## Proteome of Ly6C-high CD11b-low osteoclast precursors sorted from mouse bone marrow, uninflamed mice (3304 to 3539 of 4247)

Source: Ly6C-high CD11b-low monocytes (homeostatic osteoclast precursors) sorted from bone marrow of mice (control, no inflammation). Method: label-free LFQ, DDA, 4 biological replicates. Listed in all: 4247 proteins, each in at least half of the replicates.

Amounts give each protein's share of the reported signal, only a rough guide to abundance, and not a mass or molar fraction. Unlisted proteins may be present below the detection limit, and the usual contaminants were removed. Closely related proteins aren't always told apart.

| Gene | Description | Abundance (ppm) | Found in |
| --- | --- | --- | --- |
| Zfp217 | Zinc finger protein 217 | 10 | 4/4 |
| Vps26c | Vacuolar protein sorting-associated protein 26C | 10 | 4/4 |
| Map3k7 | Mitogen-activated protein kinase kinase kinase 7 | 10 | 4/4 |
| Exoc7 | Exocyst complex component 7 | 10 | 4/4 |
| Ypel5 | Protein yippee-like 5 | 10 | 3/4 |
| Isg15 | Ubiquitin-like protein ISG15 | 10 | 4/4 |
| Spc25 | Kinetochore protein Spc25 | 10 | 3/4 |
| Galnt7 | N-acetylgalactosaminyltransferase 7 | 10 | 4/4 |
| Ints5 | Integrator complex subunit 5 | 10 | 4/4 |
| Gnpnat1 | Glucosamine 6-phosphate N-acetyltransferase | 10 | 3/4 |
| Mrpl21 | Large ribosomal subunit protein bL21m | 10 | 4/4 |
| Uba5 | Ubiquitin-like modifier-activating enzyme 5 | 10 | 3/4 |
| Prmt3 | Protein arginine N-methyltransferase 3 | 10 | 4/4 |
| Ppp3r1 | Calcineurin subunit B type 1 | 10 | 3/4 |
| Tacc1 | Transforming acidic coiled-coil-containing protein 1 | 10 | 3/4 |
| Srp19 | Signal recognition particle 19 kDa protein | 10 | 4/4 |
| Spryd4 | SPRY domain-containing protein 4 | 10 | 4/4 |
| Abcc4 | ATP-binding cassette sub-family C member 4 | 10 | 4/4 |
| Osbpl1a | Oxysterol-binding protein-related protein 1 | 10 | 4/4 |
| Med15 | Mediator of RNA polymerase II transcription subunit 15 | 10 | 4/4 |
| Lyst | Lysosomal-trafficking regulator | 10 | 4/4 |
| Unc119b | Protein unc-119 homolog B | 10 | 4/4 |
| Ero1b | ERO1-like protein beta | 10 | 3/4 |
| Elp3 | Elongator complex protein 3 | 10 | 4/4 |
| Akr1e2 | 1,5-anhydro-D-fructose reductase | 10 | 4/4 |
| Abitram | Protein Abitram | 10 | 3/4 |
| Ilvbl | 2-hydroxyacyl-CoA lyase 2 | 10 | 4/4 |
| Ppil4 | Peptidyl-prolyl cis-trans isomerase-like 4 | 10 | 4/4 |
| Znf592 | Zinc finger protein 592 | 10 | 4/4 |
| Arl2 | ADP-ribosylation factor-like protein 2 | 10 | 4/4 |
| Dnaja3 | DnaJ homolog subfamily A member 3, mitochondrial | 10 | 4/4 |
| LRWD1 | Leucine-rich repeat and WD repeat-containing protein 1 | 10 | 4/4 |
| Fcho1 | F-BAR domain only protein 1 | 10 | 4/4 |
| Slc35e1 | Solute carrier family 35 member E1 | 10 | 4/4 |
| Eif4e3 | Eukaryotic translation initiation factor 4E type 3 | 10 | 3/4 |
| Setdb1 | Histone-lysine N-methyltransferase SETDB1 | 10 | 4/4 |
| Upf2 | Regulator of nonsense transcripts 2 | 10 | 4/4 |
| Icam2 | Intercellular adhesion molecule 2 | 10 | 4/4 |
| Rwdd4 | RWD domain-containing protein 4 | 10 | 4/4 |
| Ddx24 | ATP-dependent RNA helicase DDX24 | 10 | 4/4 |
| Atxn3 | Ataxin-3 | 10 | 4/4 |
| Vmp1 | Vacuole membrane protein 1 | 10 | 3/4 |
| Eif2d | Eukaryotic translation initiation factor 2D | 10 | 4/4 |
| Ints14 | Integrator complex subunit 14 | 10 | 4/4 |
| Surf1 | Surfeit locus protein 1 | 10 | 4/4 |
| Cmc2 | COX assembly mitochondrial protein 2 homolog | 10 | 3/4 |
| Cops8 | COP9 signalosome complex subunit 8 | 10 | 3/4 |
| Trmt5 | tRNA (guanine(37)-N(1))-methyltransferase | 10 | 4/4 |
| Nle1 | Notchless protein homolog 1 | 10 | 4/4 |
| Rnf20 | E3 ubiquitin-protein ligase BRE1A | 10 | 4/4 |
| Polr1c | DNA-directed RNA polymerases I and III subunit RPAC1 | 9.9 | 4/4 |
| Mrps17 | Small ribosomal subunit protein uS17m | 9.9 | 4/4 |
| Unc119 | Protein unc-119 homolog A | 9.9 | 3/4 |
| Tnfaip2 | Tumor necrosis factor alpha-induced protein 2 | 9.9 | 4/4 |
| Cdk19 | Cyclin-dependent kinase 19 | 9.9 | 4/4 |
| Pacs1 | Phosphofurin acidic cluster sorting protein 1 | 9.9 | 4/4 |
| Napg | Gamma-soluble NSF attachment protein | 9.9 | 4/4 |
| Cbr1 | Carbonyl reductase [NADPH] 1 | 9.8 | 4/4 |
| Tor1b | Torsin-1B | 9.8 | 4/4 |
| Alg2 | Alpha-1,3/1,6-mannosyltransferase ALG2 | 9.8 | 4/4 |
| Taco1 | Translational activator of cytochrome c oxidase 1 | 9.8 | 4/4 |
| Atp11b | Phospholipid-transporting ATPase IF | 9.8 | 4/4 |
| Ddx52 | Probable ATP-dependent RNA helicase DDX52 | 9.8 | 4/4 |
| Pdk3 | [Pyruvate dehydrogenase (acetyl-transferring)] kinase isozyme 3, mitochondrial | 9.7 | 4/4 |
| Ddx19b | RNA helicase | 9.7 | 4/4 |
| Fam162a | Protein FAM162A | 9.7 | 4/4 |
| Lima1 | LIM domain and actin-binding protein 1 | 9.7 | 4/4 |
| Ctc1 | CST complex subunit CTC1 | 9.7 | 4/4 |
| Vti1b | Vesicle transport through interaction with t-SNAREs homolog 1B | 9.7 | 4/4 |
| Ntan1 | Protein N-terminal asparagine amidohydrolase | 9.7 | 3/4 |
| Msrb1 | Methionine-R-sulfoxide reductase B1 | 9.7 | 3/4 |
| Dhx37 | DEAH (Asp-Glu-Ala-His) box polypeptide 37 | 9.7 | 4/4 |
| Mtch1 | Mitochondrial carrier homolog 1 | 9.6 | 4/4 |
| Tmem68 | DGAT1/2-independent enzyme synthesizing storage lipids | 9.6 | 4/4 |
| Fanci | Fanconi anemia group I protein homolog | 9.6 | 4/4 |
| Cytip | Cytohesin-interacting protein | 9.6 | 4/4 |
| Nelfcd | Negative elongation factor D | 9.6 | 4/4 |
| Nop53 | Ribosome biogenesis protein NOP53 | 9.6 | 4/4 |
| Mtco1 | Cytochrome c oxidase subunit 1 | 9.6 | 2/4 |
| Nr3c1 | Glucocorticoid receptor | 9.6 | 4/4 |
| Fhod1 | FH1/FH2 domain-containing protein 1 | 9.6 | 4/4 |
| Anapc7 | Anaphase-promoting complex subunit 7 | 9.5 | 4/4 |
| Ubr2 | E3 ubiquitin-protein ligase UBR2 | 9.5 | 4/4 |
| Sfxn2 | Sideroflexin-2 | 9.5 | 4/4 |
| Rftn1 | Raftlin | 9.5 | 4/4 |
| Rwdd1 | RWD domain-containing protein 1 | 9.5 | 4/4 |
| Pef1 | Peflin | 9.5 | 4/4 |
| Dyrk1a | Dual specificity tyrosine-phosphorylation-regulated kinase 1A | 9.5 | 3/4 |
| Syap1 | Synapse-associated protein 1 | 9.5 | 4/4 |
| Xpot | Exportin-T | 9.4 | 4/4 |
| Ddx50 | ATP-dependent RNA helicase DDX50 | 9.4 | 4/4 |
| Parn | Poly(A)-specific ribonuclease PARN | 9.4 | 4/4 |
| Slc7a1 | High affinity cationic amino acid transporter 1 | 9.4 | 4/4 |
| Pi4k2a | Phosphatidylinositol 4-kinase type 2-alpha | 9.4 | 3/4 |
| Tsen34 | tRNA-splicing endonuclease subunit Sen34 | 9.4 | 3/4 |
| Tifa | TRAF-interacting protein with FHA domain-containing protein A | 9.4 | 4/4 |
| Mtr | Methionine synthase | 9.3 | 3/4 |
| Scfd2 | Sec1 family domain-containing protein 2 | 9.3 | 4/4 |
| Coq9 | Ubiquinone biosynthesis protein COQ9, mitochondrial | 9.3 | 4/4 |
| Stard5 | StAR-related lipid transfer protein 5 | 9.3 | 3/4 |
| Calhm2 | Calcium homeostasis modulator protein 2 | 9.3 | 4/4 |
| Nin | Ninein | 9.3 | 4/4 |
| Steap3 | Metalloreductase STEAP3 | 9.3 | 4/4 |
| Oga | Protein O-GlcNAcase | 9.2 | 4/4 |
| Iqgap3 | IQ motif containing GTPase activating protein 3 | 9.2 | 4/4 |
| Bcas3 | BCAS3 microtubule associated cell migration factor | 9.2 | 4/4 |
| Commd1 | COMM domain-containing protein 1 | 9.2 | 4/4 |
| Traf3ip3 | TRAF3-interacting JNK-activating modulator | 9.2 | 4/4 |
| Man2c1 | Alpha-mannosidase 2C1 | 9.2 | 4/4 |
| Pgam5 | Serine/threonine-protein phosphatase PGAM5, mitochondrial | 9.2 | 4/4 |
| Dnajb6 | DnaJ homolog subfamily B member 6 | 9.2 | 3/4 |
| Nae1 | NEDD8-activating enzyme E1 regulatory subunit | 9.2 | 4/4 |
| Dnttip1 | Deoxynucleotidyltransferase terminal-interacting protein 1 | 9.2 | 3/4 |
| Nbn | Nibrin | 9.2 | 4/4 |
| Usf1 | Upstream stimulatory factor 1 | 9.1 | 3/4 |
| Trip11 | Thyroid hormone receptor interactor 11 | 9.1 | 3/4 |
| Casp6 | Caspase-6 | 9.1 | 4/4 |
| Fech | Ferrochelatase, mitochondrial | 9.1 | 4/4 |
| Tst | Thiosulfate sulfurtransferase | 9.1 | 4/4 |
| Lonp2 | Lon protease homolog 2, peroxisomal | 9.1 | 4/4 |
| Nom1 | Nucleolar MIF4G domain-containing protein 1 | 9 | 4/4 |
| Med1 | Mediator of RNA polymerase II transcription subunit 1 | 9 | 4/4 |
| Actr1b | Beta-centractin | 9 | 4/4 |
| Tmem14c | Transmembrane protein 14C | 9 | 4/4 |
| Otud6b | Deubiquitinase OTUD6B | 9 | 4/4 |
| Utp11 | Probable U3 small nucleolar RNA-associated protein 11 | 8.9 | 3/4 |
| Asns | Asparagine synthetase [glutamine-hydrolyzing] | 8.9 | 4/4 |
| Cops7b | COP9 signalosome complex subunit 7b | 8.9 | 3/4 |
| Polr1g | DNA-directed RNA polymerase I subunit RPA34 | 8.9 | 4/4 |
| Camk2g | Calcium/calmodulin-dependent protein kinase type II subunit gamma | 8.9 | 4/4 |
| Pon3 | Serum paraoxonase/lactonase 3 | 8.9 | 4/4 |
| Cep250 | Centrosome-associated protein CEP250 | 8.9 | 4/4 |
| Fig4 | Polyphosphoinositide phosphatase | 8.9 | 4/4 |
| Clasrp | CLK4-associating serine/arginine rich protein | 8.9 | 4/4 |
| Mta3 | Metastasis-associated protein MTA3 | 8.9 | 4/4 |
| Mbd1 | Methyl-CpG-binding domain protein 1 | 8.9 | 4/4 |
| Gins4 | DNA replication complex GINS protein SLD5 | 8.9 | 4/4 |
| Abhd14b | Putative protein-lysine deacylase ABHD14B | 8.9 | 4/4 |
| Paip1 | Polyadenylate-binding protein-interacting protein 1 | 8.9 | 3/4 |
| Ctdspl2 | CTD small phosphatase-like protein 2 | 8.9 | 4/4 |
| Traf2 | TNF receptor-associated factor 2 | 8.9 | 4/4 |
| Cdkal1 | Threonylcarbamoyladenosine tRNA methylthiotransferase | 8.8 | 4/4 |
| Tbc1d1 | TBC1 domain family member 1 | 8.8 | 4/4 |
| Zfyve19 | Abscission/NoCut checkpoint regulator | 8.8 | 3/4 |
| Ier3ip1 | Immediate early response 3-interacting protein 1 | 8.8 | 3/4 |
| Frmd8 | FERM domain-containing protein 8 | 8.8 | 4/4 |
| Ankrd17 | Ankyrin repeat domain-containing protein 17 | 8.8 | 4/4 |
| Ccs | Copper chaperone for superoxide dismutase | 8.8 | 3/4 |
| Stxbp6 | Syntaxin-binding protein 6 | 8.8 | 3/4 |
| Nfatc2ip | NFATC2-interacting protein | 8.8 | 4/4 |
| Ptrhd1 | Putative peptidyl-tRNA hydrolase PTRHD1 | 8.8 | 4/4 |
| Endod1 | Endonuclease domain-containing 1 protein | 8.8 | 4/4 |
| Trmt6 | tRNA (adenine(58)-N(1))-methyltransferase non-catalytic subunit TRM6 | 8.8 | 4/4 |
| Mrpl14 | Large ribosomal subunit protein uL14m | 8.7 | 4/4 |
| Hspa13 | Heat shock 70 kDa protein 13 | 8.7 | 4/4 |
| Akap1 | A-kinase anchor protein 1, mitochondrial | 8.7 | 2/4 |
| Strip1 | Striatin-interacting protein 1 | 8.7 | 4/4 |
| Hycc1 | Hyccin | 8.7 | 4/4 |
| Dennd5a | DENN domain-containing protein 5A | 8.7 | 3/4 |
| Ppp1r12c | Protein phosphatase 1 regulatory subunit 12C | 8.7 | 4/4 |
| Timm23 | Mitochondrial import inner membrane translocase subunit Tim23 | 8.7 | 3/4 |
| Vkorc1l1 | Vitamin K epoxide reductase complex subunit 1-like protein 1 | 8.7 | 4/4 |
| Tox4 | TOX high mobility group box family member 4 | 8.6 | 3/4 |
| Raf1 | RAF proto-oncogene serine/threonine-protein kinase | 8.6 | 4/4 |
| Uxs1 | UDP-glucuronic acid decarboxylase 1 | 8.6 | 4/4 |
| Rrp7a | Ribosomal RNA-processing protein 7 homolog A | 8.6 | 4/4 |
| Elf4 | ETS-related transcription factor Elf-4 | 8.6 | 4/4 |
| Crk | Adapter molecule crk | 8.6 | 4/4 |
| Q3U6N9 | UPF0488 protein C8orf33 homolog | 8.6 | 4/4 |
| Bmp2k | BMP-2-inducible protein kinase | 8.6 | 4/4 |
| Prkd3 | Serine/threonine-protein kinase D3 | 8.6 | 4/4 |
| Cryzl2 | Quinone oxidoreductase-like protein 2 | 8.6 | 4/4 |
| Bles03 | UPF0696 protein C11orf68 homolog | 8.5 | 4/4 |
| Tiam1 | Rho guanine nucleotide exchange factor TIAM1 | 8.5 | 3/4 |
| Mon2 | Protein MON2 homolog | 8.5 | 4/4 |
| Ncbp3 | Nuclear cap-binding protein subunit 3 | 8.5 | 4/4 |
| Eif2b5 | Translation initiation factor eIF2B subunit epsilon | 8.5 | 3/4 |
| Tubgcp4 | Gamma-tubulin complex component 4 | 8.5 | 3/4 |
| Snf8 | Vacuolar-sorting protein SNF8 | 8.5 | 2/4 |
| Gpatch8 | G patch domain-containing protein 8 | 8.5 | 4/4 |
| P2rx7 | P2X purinoceptor 7 | 8.4 | 3/4 |
| Znrd2 | Protein ZNRD2 | 8.4 | 3/4 |
| Vps37b | Vacuolar protein sorting-associated protein 37B | 8.4 | 3/4 |
| Ccdc25 | Coiled-coil domain-containing protein 25 | 8.4 | 4/4 |
| Gid8 | Glucose-induced degradation protein 8 homolog | 8.4 | 4/4 |
| Katna1 | Katanin p60 ATPase-containing subunit A1 | 8.4 | 4/4 |
| Ube2g2 | Ubiquitin-conjugating enzyme E2 G2 | 8.4 | 2/4 |
| Pid1 | PTB-containing, cubilin and LRP1-interacting protein | 8.4 | 3/4 |
| Npc1 | NPC intracellular cholesterol transporter 1 | 8.4 | 4/4 |
| Zwilch | Protein zwilch homolog | 8.4 | 4/4 |
| G6pc3 | Glucose-6-phosphatase 3 | 8.4 | 4/4 |
| Ppan | Suppressor of SWI4 1 homolog | 8.4 | 3/4 |
| Gclc | Glutamate--cysteine ligase catalytic subunit | 8.3 | 3/4 |
| Smn1 | Survival motor neuron protein | 8.3 | 2/4 |
| Zfp825 | Zinc finger protein 825 | 8.3 | 4/4 |
| Hdac4 | Histone deacetylase 4 | 8.3 | 4/4 |
| Znf830 | Zinc finger protein 830 | 8.3 | 3/4 |
| Mrpl38 | Large ribosomal subunit protein mL38 | 8.3 | 4/4 |
| Zdhhc21 | Palmitoyltransferase ZDHHC21 | 8.3 | 3/4 |
| Stam2 | Signal transducing adapter molecule 2 | 8.3 | 4/4 |
| Sap30bp | SAP30-binding protein | 8.3 | 4/4 |
| Tanc2 | Protein TANC2 | 8.2 | 2/4 |
| Nkiras2 | NF-kappa-B inhibitor-interacting Ras-like protein 2 | 8.2 | 4/4 |
| Ttc9c | Tetratricopeptide repeat protein 9C | 8.2 | 3/4 |
| Derl2 | Derlin-2 | 8.2 | 3/4 |
| Pisd | Phosphatidylserine decarboxylase proenzyme, mitochondrial | 8.2 | 4/4 |
| Dctn6 | Dynactin subunit 6 | 8.2 | 4/4 |
| Wdr91 | WD repeat-containing protein 91 | 8.2 | 4/4 |
| Csgalnact2 | Chondroitin sulfate N-acetylgalactosaminyltransferase 2 | 8.2 | 4/4 |
| Vps45 | Vacuolar protein sorting-associated protein 45 | 8.2 | 4/4 |
| Mrpl47 | Large ribosomal subunit protein uL29m | 8.2 | 4/4 |
| Cdan1 | Codanin-1 | 8.2 | 4/4 |
| Stat2 | Signal transducer and activator of transcription 2 | 8.1 | 4/4 |
| Mideas | Mitotic deacetylase associated SANT domain protein | 8.1 | 3/4 |
| Mtpap | Poly(A) RNA polymerase, mitochondrial | 8.1 | 4/4 |
| Map1lc3b/Map1lc3a | Microtubule-associated protein 1 light chain 3 beta | 8.1 | 4/4 |
| Itpr3 | Inositol 1,4,5-trisphosphate-gated calcium channel ITPR3 | 8.1 | 4/4 |
| Phrf1 | PHD and RING finger domain-containing protein 1 | 8.1 | 3/4 |
| Tut1 | Speckle targeted PIP5K1A-regulated poly(A) polymerase | 8.1 | 4/4 |
| Ehmt2 | Histone-lysine N-methyltransferase EHMT2 | 8.1 | 4/4 |
| Yars2 | Tyrosine--tRNA ligase, mitochondrial | 8.1 | 4/4 |
| Pcm1 | Pericentriolar material 1 protein | 8.1 | 4/4 |
| Sirt2 | NAD-dependent protein deacetylase sirtuin-2 | 8 | 4/4 |
| Meaf6 | Chromatin modification-related protein MEAF6 | 8 | 4/4 |
| Armc1 | Armadillo repeat-containing protein 1 | 8 | 4/4 |
| Xpo4 | Exportin-4 | 8 | 3/4 |
| Usf2 | Upstream stimulatory factor 2 | 8 | 4/4 |
| Trappc13 | Trafficking protein particle complex subunit 13 | 8 | 2/4 |
| Ceacam1 | Cell adhesion molecule CEACAM1 | 8 | 3/4 |
| Ttk | Dual specificity protein kinase TTK | 8 | 4/4 |
| Abcd2 | ATP-binding cassette sub-family D member 2 | 8 | 4/4 |
| Scarb2 | Lysosome membrane protein 2 | 8 | 4/4 |
| Kdm6a | Lysine-specific demethylase 6A | 8 | 3/4 |
| Zc3h13 | Zinc finger CCCH domain-containing protein 13 | 7.9 | 4/4 |
| Fkbp11 | Peptidyl-prolyl cis-trans isomerase FKBP11 | 7.9 | 4/4 |
| Ccdc43 | Coiled-coil domain-containing protein 43 | 7.9 | 3/4 |